**HNRNPR Heterogeneous nuclear ribonucleoprotein R, Canis lupus**

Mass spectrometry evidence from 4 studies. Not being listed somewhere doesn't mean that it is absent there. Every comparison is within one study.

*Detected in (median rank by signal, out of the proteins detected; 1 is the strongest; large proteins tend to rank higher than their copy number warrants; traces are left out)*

endothelial colony-forming cells — no. 240 of 7200 (1 study)
MDCK cells (Canis lupus familiaris with Influenza A virus) — no. 450 of 1300 (1 study)
SI-6 cells (Canis lupus familiaris with Influenza A virus) — no. 500 of 1300 (1 study)
mammary tumor — no. 1200 of 2000 (1 study)

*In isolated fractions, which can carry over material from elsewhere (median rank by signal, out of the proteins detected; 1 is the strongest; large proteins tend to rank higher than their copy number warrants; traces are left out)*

jejunum, mucus — no. 680 of 3500 (1 study)
ileum, mucus — no. 650 of 3100 (1 study)
duodenum, mucus — no. 680 of 3300 (1 study)
cecum, mucus — no. 660 of 2700 (1 study)
distal colon, mucus — no. 860 of 3600 (1 study)
proximal colon, mucus — no. 850 of 3200 (1 study)